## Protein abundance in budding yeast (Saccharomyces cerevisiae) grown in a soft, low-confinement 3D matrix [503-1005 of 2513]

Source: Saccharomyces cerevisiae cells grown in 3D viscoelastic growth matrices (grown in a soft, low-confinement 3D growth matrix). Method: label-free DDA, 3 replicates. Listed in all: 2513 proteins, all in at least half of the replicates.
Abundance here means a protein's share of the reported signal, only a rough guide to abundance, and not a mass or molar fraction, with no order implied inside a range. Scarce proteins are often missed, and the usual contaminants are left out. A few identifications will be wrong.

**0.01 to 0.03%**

| symbol | description |
| --- | --- |
| ADE13 | Adenylosuccinate lyase |
| ADE2 | Phosphoribosylaminoimidazole carboxylase |
| AFG2 | ATPase family protein |
| AHA1 | Aha1p |
| arg3 | ornithine carbamoyltransferase |
| AWRI1631_101380 | YJL066Cp-like protein |
| AWRI1631_101410 | YJL061Wp-like protein |
| AWRI1631_111600 | YKL068Wp-like protein |
| AWRI1631_113190 | Phosphoenolpyruvate carboxykinase (ATP) |
| AWRI1631_123160 | DNA replication licensing factor MCM5 |
| AWRI1631_130140 | NADH:ubiquinone reductase (non-electrogenic) |
| AWRI1631_130680 | FACT complex subunit POB3 |
| AWRI1631_140070 | histone deacetylase |
| AWRI1631_141750 | non-specific serine/threonine protein kinase |
| AWRI1631_143310 | YNR019Wp-like protein |
| AWRI1631_150920 | 3'(2'),5'-bisphosphate nucleotidase |
| AWRI1631_153500 | Metacaspase-1 |
| AWRI1631_154020 | YOR253Wp-like protein |
| AWRI1631_21920 | YBR106Wp-like protein |
| AWRI1631_41430 | YDL097Cp-like protein |
| AWRI1631_43200 | YDR098Cp-like protein |
| AWRI1631_43230 | Probable metalloprotease ARX1 |
| AWRI1631_51190 | YER048Cp-like protein |
| AWRI1631_51550 | protein-serine/threonine phosphatase |
| AWRI1631_60640 | Nuclear pore protein |
| AWRI1631_73560 | Prohibitin |
| AWRI1631_81980 | Cruciform DNA-recognizing protein 1 |
| BAT2 | Branched-chain-amino-acid aminotransferase, cytosolic |
| BDH1 | (R,R)-butanediol dehydrogenase |
| BET4 | Geranylgeranyl transferase type-2 subunit alpha |
| BRO1 | Vacuolar-sorting protein BRO1 |
| C1Q_00955 | YMR090W-like protein |
| C1Q_02184 | YLL023C-like protein |
| C1Q_02326 | YMR315W-like protein |
| C1Q_04249 | YCR090C-like protein |
| C1Q_05353 | YPR148C-like protein |
| CBP4 | Assembly factor CBP4 |
| CBR1 | NADH-cytochrome b5 reductase 1 |
| CCS1 | Superoxide dismutase 1 copper chaperone |
| CDC10 | Cell division control protein 10 |
| CDC53 | Cell division control protein 53 |
| CENPK1137D_1132 | Protein CASP |
| CENPK1137D_1246 | YJL055W-like protein |
| CENPK1137D_1357 | T-complex protein 1 subunit epsilon |
| CENPK1137D_1417 | Ree1p |
| CENPK1137D_1510 | Mtc1p |
| CENPK1137D_1518 | T-complex protein 1 subunit eta |
| CENPK1137D_152 | Ade17p |
| CENPK1137D_156 | Nuclear cap-binding protein complex subunit 1 |
| CENPK1137D_1588 | Arginase |
| CENPK1137D_1821 | Sui3p |
| CENPK1137D_1825 | Spn1p |
| CENPK1137D_1935 | Nab3p |
| CENPK1137D_1992 | Mdm38p |
| CENPK1137D_2071 | 6,7-dimethyl-8-ribityllumazine synthase |
| CENPK1137D_2072 | Enhancer of translation termination 1 |
| CENPK1137D_2105 | Tcb1p |
| CENPK1137D_2135 | 26S proteasome regulatory subunit 6A |
| CENPK1137D_2140 | Profilin |
| CENPK1137D_2404 | Mdy2p |
| CENPK1137D_2482 | NAD(P)H-hydrate epimerase |
| CENPK1137D_2493 | Importin subunit alpha |
| CENPK1137D_25 | Lactoylglutathione lyase |
| CENPK1137D_2627 | Cox5ap |
| CENPK1137D_2766 | Gor1p |
| CENPK1137D_2792 | Rpa49p |
| CENPK1137D_2809 | SEC14 homolog 3 |
| CENPK1137D_289 | Glutamate decarboxylase |
| CENPK1137D_3000 | 1,3-beta-glucan synthase |
| CENPK1137D_3056 | U3 small nucleolar RNA-associated protein 22 |
| CENPK1137D_3103 | Pre9p |
| CENPK1137D_3143 | Pbp1p |
| CENPK1137D_3220 | Pup2p |
| CENPK1137D_3234 | GTP cyclohydrolase 1 |
| CENPK1137D_3296 | Yrb30p |
| CENPK1137D_3325 | Proteasome subunit beta |
| CENPK1137D_3388 | Aminopeptidase P N-terminal domain-containing protein |
| CENPK1137D_3407 | Lsb3p |
| CENPK1137D_345 | Amidophosphoribosyltransferase |
| CENPK1137D_3473 | Isocitrate lyase |
| CENPK1137D_3490 | Altered inheritance of mitochondria protein 9, mitochondrial |
| CENPK1137D_3508 | Pup3p |
| CENPK1137D_3570 | Uncharacterized protein |
| CENPK1137D_3609 | low-specificity L-threonine aldolase |
| CENPK1137D_3630 | Cytochrome b-c1 complex subunit Rieske, mitochondrial |
| CENPK1137D_3670 | Protoporphyrinogen oxidase |
| CENPK1137D_3723 | UDP-N-acetylglucosamine diphosphorylase |
| CENPK1137D_3726 | Get3p |
| CENPK1137D_378 | FK506-binding protein |
| CENPK1137D_3809 | Tsc13p |
| CENPK1137D_3867 | Uroporphyrinogen decarboxylase |
| CENPK1137D_3938 | Tma64p |
| CENPK1137D_394 | Lysophospholipase NTE1 |
| CENPK1137D_3972 | dihydrolipoyllysine-residue succinyltransferase |
| CENPK1137D_4013 | T-complex protein 1 subunit zeta |
| CENPK1137D_4179 | Thioredoxin reductase |
| CENPK1137D_4185 | Protein BCP1 |
| CENPK1137D_4226 | Utp5p |
| CENPK1137D_4550 | Succinate-semialdehyde dehydrogenase |
| CENPK1137D_4591 | Probable quinone oxidoreductase |
| CENPK1137D_469 | Transmembrane 9 superfamily member |
| CENPK1137D_4769 | Sds24p |
| CENPK1137D_4858 | Mal32p |
| CENPK1137D_4875 | Ede1p |
| CENPK1137D_4910 | Carboxypeptidase Y receptor |
| CENPK1137D_5033 | Glycerol-3-phosphate dehydrogenase |
| CENPK1137D_5207 | ATP-dependent rRNA helicase RRP3 |
| CENPK1137D_5284 | Aro9p |
| CENPK1137D_58 | Sugar phosphate phosphatase |
| CENPK1137D_600 | Utp13p |
| CENPK1137D_713 | L33 |
| CENPK1137D_767 | Vps33p |
| CENPK1137D_77 | Nup116p |
| CENPK1137D_780 | Inositol hexakisphosphate and diphosphoinositol-pentakisphosphate kinase |
| CENPK1137D_836 | ATP-dependent RNA helicase DRS1 |
| CENPK1137D_876 | Ade16p |
| CENPK1137D_966 | Nfu1p |
| CIC1 | Cic1p |
| CIR1 | Probable electron transfer flavoprotein subunit beta |
| CLC1 | Clathrin light chain |
| CNA1 | Serine/threonine-protein phosphatase 2B catalytic subunit A1 |
| CPS1 | Carboxypeptidase yscS |
| CRM1 | CRM1 isoform 1 |
| CYC8 | Cytochrome C |
| DBP2 | ATP-dependent RNA helicase DBP2 |
| DBP3 | ATP-dependent RNA helicase DBP3 |
| DCS2 | Inactive diphosphatase DCS2 |
| DEF1 | RNA polymerase II degradation factor 1 |
| DLD1 | D-lactate dehydrogenase [cytochrome] 1, mitochondrial |
| DOG2 | 2-deoxyglucose-6-phosphate phosphatase |
| DPL1 | sphinganine-1-phosphate aldolase |
| EBP2 | Ebna1-binding protein |
| EC1118_1B15_1706g | ATP synthase subunit gamma |
| EC1118_1B15_1816g | Reb1p |
| EC1118_1B15_2586g | Ysa1p |
| EC1118_1B15_4379g | Riboflavin synthase |
| EC1118_1C17_0991g | Hsp30p |
| EC1118_1C17_1805g | General negative regulator of transcription subunit 1 |
| EC1118_1D0_1926g | Nat1p |
| EC1118_1D0_3004g | Pst1p |
| EC1118_1D0_4313g | Sec7p |
| EC1118_1D0_5875g | Peptidyl-prolyl cis-trans isomerase |
| EC1118_1D0_6755g | Atp17p |
| EC1118_1E8_0430g | UV excision repair protein RAD23 |
| EC1118_1E8_1684g | Hmf1p |
| EC1118_1E8_1882g | Vtc1p |
| EC1118_1E8_2355g | Ssa4p |
| EC1118_1E8_2718g | Gag-Pol-p199 |
| EC1118_1E8_2938g | Pea2p |
| EC1118_1G1_1805g | Mlc1p |
| EC1118_1G1_6227g | glucan 1,3-beta-glucosidase |
| EC1118_1H13_0430g | Exosome complex protein |
| EC1118_1H21_0727g | EC1118_1H21_0727p |
| EC1118_1I12_2542g | Glutathione peroxidase |
| EC1118_1K5_0771g | ATP-dependent (S)-NAD(P)H-hydrate dehydratase |
| EC1118_1L7_2146g | Importin-95 |
| EC1118_1M3_1563g | Ypt7p |
| EC1118_1M3_1662g | Lysophospholipase |
| EC1118_1M3_3818g | Glycine cleavage system P protein |
| EC1118_1M3_4390g | Bch1p |
| EC1118_1N18_0804g | Arp2/3 complex 34 kDa subunit |
| EC1118_1N9_3279g | PRA1 family protein |
| EC1118_1O4_1002g | Mdm20p |
| EC1118_1O4_1409g | Rpp2ap |
| EC1118_1P2_4280g | proteasome endopeptidase complex |
| EC1118_1P2_5061g | GTP-binding protein RHO1 |
| ECM31 | 3-methyl-2-oxobutanoate hydroxymethyltransferase |
| EHT1 | Medium-chain fatty acid ethyl ester synthase/esterase 2 |
| ERB1 | Ribosome biogenesis protein ERB1 |
| erg2 | C-8 sterol isomerase |
| ERG28 | Erg28p |
| ERG4 | Delta(24(24(1)))-sterol reductase ERG4 |
| ERG5 | C-22 sterol desaturase ERG5 |
| ETR1 | Enoyl-[acyl-carrier-protein] reductase, mitochondrial |
| FRA1 | Putative Xaa-Pro aminopeptidase FRA1 |
| GCN20 | Protein GCN20 |
| GCS1 | ADP-ribosylation factor GTPase-activating protein |
| GFA1 | glutamine--fructose-6-phosphate transaminase (isomerizing) |
| GVP36 | Gvp36p |
| HNT1 | Adenosine 5'-monophosphoramidase HNT1 |
| HPT1 | HGPRTase |
| HRP1 | Nuclear polyadenylated RNA-binding protein 4 |
| HSP31 | D-lactate dehydratase |
| HUG1 | MEC1-mediated checkpoint protein HUG1 |
| HXT6 | Hexose transporter 6 |
| IMD4 | Inosine-5'-monophosphate dehydrogenase |
| ISD11 | Protein ISD11 |
| IST2 | Conserved protein |
| ISW1 | ISWI chromatin-remodeling complex ATPase ISW1 |
| K7_ARP3 | Actin-related protein 3 |
| K7_CDC3 | K7_Cdc3p |
| K7_ECM21 | K7_Ecm21p |
| K7_GDH2 | NAD-specific glutamate dehydrogenase |
| K7_GLO3 | K7_Glo3p |
| K7_HAS1 | ATP-dependent RNA helicase |
| K7_LYS20 | homocitrate synthase |
| K7_MAP2 | Methionine aminopeptidase 2 |
| K7_NPL4 | Nuclear protein localization protein 4 |
| K7_NUP2 | K7_Nup2p |
| K7_PRE6 | K7_Pre6p |
| K7_PRO3 | Pyrroline-5-carboxylate reductase |
| K7_PRP43 | RNA helicase |
| K7_RBL2 | Tubulin-specific chaperone A |
| K7_RNQ1 | K7_Rnq1p |
| K7_RNR1 | Ribonucleoside-diphosphate reductase |
| K7_RPA135 | DNA-directed RNA polymerase subunit beta |
| K7_SBA1 | K7_Sba1p |
| K7_SDA1 | Protein SDA1 |
| K7_SDS22 | K7_Sds22p |
| K7_SEC63 | K7_Sec63p |
| K7_SPT5 | Transcription elongation factor SPT5 |
| K7_SSE2 | K7_Sse2p |
| K7_SYP1 | K7_Syp1p |
| K7_TWF1 | K7_Twf1p |
| K7_UBP6 | Ubiquitin carboxyl-terminal hydrolase |
| K7_URA1 | Dihydroorotate dehydrogenase (fumarate) |
| K7_UTP10 | U3 small nucleolar RNA-associated protein 10 |
| K7_VMA8 | V-type proton ATPase subunit D |
| K7_VTC4 | Vacuolar transporter chaperone complex subunit 4 |
| K7_YGRO12W | cysteine synthase |
| K7_YHR113W | aspartyl aminopeptidase |
| K7_YKR018C | K7_Ykr018cp |
| K7_YMC1 | K7_Ymc1p |
| K7_YNR021W | K7_Ynr021wp |
| K7_YPL260W | K7_Ypl260wp |
| K7_ZPR1 | K7_Zpr1p |
| LSC1 | Succinate--CoA ligase |
| LYS4 | Homoaconitase, mitochondrial |
| MAK21 | Mak21p |
| MAP1 | Methionine aminopeptidase 1 |
| MDH3 | Malate dehydrogenase, peroxisomal |
| MET14 | Adenylyl-sulfate kinase |
| MGE1 | GrpE protein homolog |
| MNP1 | Mnp1p |
| MRPL33 | Large ribosomal subunit protein uL30m |
| MSC1 | Meiotic sister chromatid recombination protein 1 |
| MYO2 | Myosin-2 |
| NCL1 | Multisite-specific tRNA:(cytosine-C(5))-methyltransferase |
| NCP1 | NADPH--cytochrome P450 reductase |
| NFS1 | Cysteine desulfurase, mitochondrial |
| NMA111 | Pro-apoptotic serine protease NMA111 |
| NOC2 | Nucleolar complex associated |
| NSP1 | Nucleoporin NSP1 |
| NUP159 | Nucleoporin |
| OSH6 | Oxysterol-binding protein homolog 6 |
| PDX1 | Pyruvate dehydrogenase complex protein X component, mitochondrial |
| PRE3 | proteasome endopeptidase complex |
| PRE5 | Proteasome subunit alpha type-6 |
| PRS3 | ribose-phosphate diphosphokinase |
| PSE1 | Pse1p |
| PUF6 | Pumilio homology domain family member 6 |
| PUP1 | Proteasome subunit beta type-2 |
| PYC1 | Pyruvate carboxylase 1 |
| PYK2 | Pyruvate kinase 2 |
| QCR10 | Ubiquinol-cytochrome c oxidoreductase complex subunit |
| RDL1 | Thiosulfate:glutathione sulfurtransferase |
| RIM1 | Single-stranded DNA-binding protein |
| RMD9 | Rmd9p |
| RPB2 | DNA-directed RNA polymerase II subunit RPB2 |
| RPL31B | L34 |
| RPL39 | Large ribosomal subunit protein eL39 |
| RPL4B | L2 |
| RPL7B | Large ribosomal subunit protein uL30B |
| RPN11 | Rpn11p |
| RPO21 | DNA-directed RNA polymerase II subunit RPB1 |
| RPO31 | DNA-directed RNA polymerase subunit |
| RPT3 | 26S proteasome regulatory subunit 6B homolog |
| RPT6 | 26S proteasome regulatory subunit 8 homolog |
| RSA3 | Ribosome assembly protein 3 |
| RSP5 | E3 ubiquitin-protein ligase RSP5 |
| RVB2 | RuvB-like helicase |
| RVS161 | Reduced viability upon starvation protein 161 |
| SCRG_00014 | Cytochrome b-c1 complex subunit 7 |
| SCRG_00042 | Ribosomal protein L37 |
| SCRG_00135 | Importin N-terminal domain-containing protein |
| SCRG_00417 | Member of conserved eukaryotic 14-3-3 gene family |
| SCRG_00428 | Protein transport protein SEC61 gamma subunit |
| SCRG_00550 | Lhp1p |
| SCRG_00698 | H/ACA ribonucleoprotein complex subunit 2 |
| SCRG_00960 | Eukaryotic translation initiation factor 2A |
| SCRG_01027 | Casein kinase II subunit beta |
| SCRG_01307 | Tryptophan--tRNA ligase, cytoplasmic |
| SCRG_01504 | 2-isopropylmalate synthase |
| SCRG_01560 | YS27 |
| SCRG_01634 | Sulfurtransferase |
| SCRG_01737 | Proteasome component YC1 |
| SCRG_01826 | Tcb3p |
| SCRG_01899 | Sorting nexin MVP1 |
| SCRG_01979 | AAA+ ATPase domain-containing protein |
| SCRG_01982 | Actin cortical patch component |
| SCRG_02282 | Ribosome biogenesis protein BMS1 |
| SCRG_02481 | Ribosome quality control complex subunit 2 |
| SCRG_02493 | Probable electron transfer flavoprotein subunit alpha |
| SCRG_03245 | Cytochrome b5 |
| SCRG_03431 | 43.1 kDa serine/threonine/tyrosine protein kinase |
| SCRG_03703 | Fumarate reductase |
| SCRG_04155 | Periodic tryptophan protein 1 |
| SCRG_04249 | glucan 1,3-beta-glucosidase |
| SCRG_04458 | 1,4-alpha-glucan-branching enzyme |
| SCRG_04525 | Mitochondrial phosphate carrier protein 2 |
| SCRG_04840 | uracil phosphoribosyltransferase |
| SCRG_04988 | dynamin GTPase |
| SCRG_05256 | DNA/pantothenate metabolism flavoprotein C-terminal domain-containing protein |
| SCRG_05309 | 45 kDa mitochondrial outer membrane protein |
| SCRG_05581 | 60S ribosomal protein L29 |
| SCW4 | Probable family 17 glucosidase SCW4 |
| SCY_2252 | Conserved protein |
| SEC13 | Sec13p |
| SEC4 | Ras-related protein SEC4 |
| SEY1 | Protein SEY1 |
| SHB17 | Sedoheptulose 1,7-bisphosphatase |
| SIL1 | Nucleotide exchange factor SIL1 |
| SKP1 | E3 ubiquitin ligase complex SCF subunit |
| SLY1 | Sly1p |
| SOL3 | 6-phosphogluconolactonase 3 |
| SPT6 | Transcription elongation factor Spt6 |
| SRP54 | Signal recognition particle 54 kDa protein |
| SSB2 | Ribosome-associated molecular chaperone SSB2 |
| STE23 | Ste23p |
| SUP45 | ERF1 |
| TIF11 | Eukaryotic translation initiation factor 1A |
| TIF34 | Eukaryotic translation initiation factor 3 subunit I |
| TIF35 | Eukaryotic translation initiation factor 3 subunit G |
| TIM50 | Mitochondrial import inner membrane translocase subunit TIM50 |
| TIM9 | Mitochondrial import inner membrane translocase subunit TIM9 |
| TMT1 | Trans-aconitate 3-methyltransferase |
| TPM2 | Tropomyosin-2 |
| TUB1 | Tubulin alpha chain |
| UBP2 | Ubiquitin carboxyl-terminal hydrolase 2 |
| URA7 | CTP synthase |
| VIN7_0017 | Glycine cleavage system H protein |
| VIN7_0179 | Histone H3 |
| VIN7_0252 | Proliferating cell nuclear antigen |
| VIN7_0471 | Citrate synthase |
| VIN7_0500 | Grx1p |
| VIN7_0546 | Img1p |
| VIN7_0789 | serine C-palmitoyltransferase |
| VIN7_0882 | Hsp90 chaperone protein kinase-targeting subunit |
| VIN7_0890 | Hmo1p |
| VIN7_10620 | ADP-ribosylation factor |
| VIN7_1285 | Dolichyl-diphosphooligosaccharide--protein glycosyltransferase subunit WBP1 |
| VIN7_1336 | uS12 prolyl 3,4-dihydroxylase |
| VIN7_1770 | Transcription elongation factor |
| VIN7_2011 | Succinate--CoA ligase |
| VIN7_2138 | Msc7p |
| VIN7_2600 | tRNA ligase |
| VIN7_2734 | Cdc11p |
| VIN7_2944 | Endoplasmic reticulum transmembrane protein |
| VIN7_3018 | MICOS complex subunit MIC60 |
| VIN7_3476 | Reh1p |
| VIN7_3612 | L-lactate dehydrogenase (cytochrome) |
| VIN7_3756 | Myo5p |
| VIN7_3941 | 1,3-beta-glucanosyltransferase |
| VIN7_4197 | Leukotriene A(4) hydrolase |
| VIN7_4399 | Glutathione synthetase |
| VIN7_4429 | Cmk2p |
| VIN7_4502 | Vps5p |
| VIN7_4666 | 26S proteasome regulatory subunit RPN8 |
| VIN7_4945 | Nucleolar GTP-binding protein 1 |
| VIN7_5117 | Rpn7p |
| VIN7_6024 | homocitrate synthase |
| VIN7_6626 | 13 kDa ribonucleoprotein-associated protein |
| VIN7_6656 | Nuclear transport factor 2 |
| VIN7_6677 | Ypt31p |
| VIN7_9785 | alcohol dehydrogenase |
| VPS13 | Vacuolar protein sorting-associated protein |
| YGR130C | Uncharacterized protein YGR130C |
| YKT6 | Synaptobrevin homolog YKT6 |
| YLR179C | Uncharacterized protein YLR179C |
| YLR257W | Uncharacterized protein YLR257W |
| YNL088W | DNA topoisomerase 2 |
| YNL208W | Uncharacterized protein YNL208W |
| YPK1 | Serine/threonine-protein kinase YPK1 |
| YPS1 | Aspartic protease |
| YPT52 | GTP-binding protein YPT52 |
| YRB1 | YRB1 isoform 1 |

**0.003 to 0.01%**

| gene name | name |
| --- | --- |
| A0A076FLW9 | M1 killer toxin |
| AIM46 | Altered inheritance of mitochondria protein 46, mitochondrial |
| AWRI1631_100450 | cAMP-dependent protein kinase |
| AWRI1631_111050 | Mitochondrial oxaloacetate transport protein |
| AWRI1631_124050 | YLR380Wp-like protein |
| AWRI1631_132070 | YMR067Cp-like protein |
| AWRI1631_23540 | YBR283Cp-like protein |
| AWRI1631_30240 | ER membrane protein complex subunit 1 |
| AWRI1631_30310 | YCL037Cp-like protein |
| AWRI1631_70690 | Cystathionine beta-lyase |
| AWRI1631_72780 | YGR049Wp-like protein |
| AWRI1631_81120 | 2-dehydropantoate 2-reductase |
| BFR2 | Protein BFR2 |
| C1Q_00370 | YDL086W-like protein |
| C1Q_00743 | YIL108W-like protein |
| C1Q_03018 | YGR205W-like protein |
| C1Q_03620 | YHR045W-like protein |
| CAP1 | F-actin-capping protein subunit alpha |
| CDC54 | DNA replication licensing factor MCM4 |
| CENPK1137D_1389 | NADP-dependent oxidoreductase domain-containing protein |
| CENPK1137D_1484 | Rpa34p |
| CENPK1137D_161 | Pom152p |
| CENPK1137D_1767 | Signal recognition particle subunit SRP68 |
| CENPK1137D_2048 | Ctr9p |
| CENPK1137D_230 | 60S ribosomal protein L36 |
| CENPK1137D_2419 | YOL098Cp-like protein |
| CENPK1137D_2443 | Brx1p |
| CENPK1137D_2504 | Mrpl22p |
| CENPK1137D_2563 | Malate synthase |
| CENPK1137D_3252 | Erv29p |
| CENPK1137D_3291 | ATP-dependent RNA helicase ROK1 |
| CENPK1137D_3378 | Vtc2p |
| CENPK1137D_3565 | Ubiquitin carboxyl-terminal hydrolase |
| CENPK1137D_3787 | Shs1p |
| CENPK1137D_3868 | Vms1p |
| CENPK1137D_3943 | tRNA (guanine(26)-N(2))-dimethyltransferase |
| CENPK1137D_4171 | Svf1p |
| CENPK1137D_4711 | Very-long-chain 3-oxoacyl-CoA reductase |
| CENPK1137D_4920 | Actin cytoskeleton-regulatory complex protein SLA1 |
| CENPK1137D_5192 | Mitochondrial fission 1 protein |
| CENPK1137D_5258 | Uncharacterized protein |
| CENPK1137D_553 | Isocitrate dehydrogenase |
| CENPK1137D_575 | Glycylpeptide N-tetradecanoyltransferase |
| CENPK1137D_739 | Iron-sulfur cluster biogenesis chaperone, mitochondrial |
| CENPK1137D_930 | Lhs1p |
| COQ5 | 2-methoxy-6-polyprenyl-1,4-benzoquinol methylase, mitochondrial |
| DOA1 | Protein DOA1 |
| EC1118_1B15_0694g | Sec17p |
| EC1118_1B15_4654g | Dug2p |
| EC1118_1E8_0408g | Cyc7p |
| EC1118_1G1_0155g | Rtg2p |
| EC1118_1H21_0958g | Dap2p |
| EC1118_1K5_1299g | Aspartate aminotransferase |
| EC1118_1K5_2322g | Mak11p |
| EC1118_1M3_2828g | Aldehyde dehydrogenase |
| EC1118_1P2_3356g | Atp20p |
| ERP1 | Emp24p/erv25p-related protein |
| GCD7 | Translation initiation factor eIF2B subunit beta |
| HOG1 | Mitogen-activated protein kinase HOG1 |
| HXT3 | Hexose transporter Hxt3p |
| K7_ARC40 | Actin-related protein 2/3 complex subunit |
| K7_BNA6 | Nicotinate-nucleotide pyrophosphorylase [carboxylating] |
| K7_CNS1 | K7_Cns1p |
| K7_CUE5 | K7_Cue5p |
| K7_FPR4 | FK506-binding protein |
| K7_GCD6 | Translation initiation factor eIF2B subunit epsilon |
| K7_GPM2 | Phosphoglycerate mutase |
| K7_HIS6 | 1-(5-phosphoribosyl)-5-[(5-phosphoribosylamino)methylideneamino] imidazole-4-carboxamide isomerase |
| K7_INP53 | phosphoinositide 5-phosphatase |
| K7_MLP1 | K7_Mlp1p |
| K7_PEX11 | K7_Pex11p |
| K7_SSO2 | K7_Sso2p |
| K7_SUI1 | K7_Sui1p |
| K7_TYR1 | Prephenate dehydrogenase |
| K7_YGL231C | ER membrane protein complex subunit 4 |
| K7_YPR127W | K7_Ypr127wp |
| MAK5 | ATP-dependent RNA helicase MAK5 |
| MAS2 | Mitochondrial-processing peptidase subunit alpha |
| MET7 | Folylpolyglutamate synthase |
| NAB6 | RNA-binding protein NAB6 |
| NAN1 | Nan1p |
| NOP13 | Nucleolar protein |
| NOP2 | Nucleolar protein 2 |
| PAT1 | Deadenylation-dependent mRNA-decapping factor PAT1 |
| PMC1 | Calcium-transporting ATPase |
| PMR1 | Calcium-transporting ATPase |
| PRO1 | Gamma-glutamyl kinase |
| SCRG_00654 | ATP-dependent RNA helicase DHH1 |
| SCRG_01081 | MINDY deubiquitinase domain-containing protein |
| SCRG_01371 | 1,3-beta-glucanosyltransferase |
| SCRG_01508 | Cex1p |
| SCRG_01620 | L37 |
| SCRG_03333 | Serine/threonine-protein kinase RIO2 |
| SCRG_03366 | Protein SLA2 |
| SCRG_03737 | ER membrane protein complex subunit 2 |
| SCRG_03761 | Carboxymuconolactone decarboxylase-like domain-containing protein |
| SCRG_04063 | Nucleosome assembly protein I |
| SCRG_04673 | Proteasome component ECM29 |
| SCRG_04821 | ARF-binding protein |
| SCS2 | Scs2p |
| SCY_5227 | Conserved protein |
| SCY_5277 | Conserved protein |
| SEC16 | COPII coat assembly protein SEC16 |
| SER33 | 2-oxoglutarate reductase |
| SUC2 | Invertase 2 |
| TPD3 | Tpd3p |
| TRS31 | Trafficking protein particle complex subunit 31 |
| VIN7_0314 | Cyclin-dependent kinase 1 |
| VIN7_0588 | D-lactate ferricytochrome C oxidoreductase |
| VIN7_1152 | Carbon catabolite-derepressing protein kinase |
| VIN7_1158 | Kre2p |
| VIN7_1189 | peptidylprolyl isomerase |
| VIN7_1290 | Protein FMP52, mitochondrial |
| VIN7_1292 | Nug1p |
| VIN7_1645 | YGL185C-like protein |
| VIN7_1730 | Nup145p |
| VIN7_1784 | Dolichyl-diphosphooligosaccharide--protein glycosyltransferase subunit STT3 |
| VIN7_3207 | Erg3p |
| VIN7_3930 | serine C-palmitoyltransferase |
| VIN7_4840 | Signal recognition particle subunit SRP72 |
| VIN7_5975 | RING-type E3 ubiquitin transferase |
| VMA6 | V-type proton ATPase subunit d |
| WTM2 | Wtm2p |
| YBL036C | Pyridoxal phosphate homeostasis protein |
| YCF1 | Metal resistance protein YCF1 |
| YJU3 | Monoglyceride lipase |
| YTM1 | Ribosome biogenesis protein YTM1 |